60S ribosomal protein L5 (EOG090X09YS) in Daphnia magna

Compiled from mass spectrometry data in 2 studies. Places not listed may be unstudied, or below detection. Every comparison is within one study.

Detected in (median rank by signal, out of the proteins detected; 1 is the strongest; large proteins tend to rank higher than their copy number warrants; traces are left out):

whole body: no. 110 of 4400 (1 study)
gut: no. 130 of 5000 (1 study)
whole organism: no. 110 of 2300 (1 study)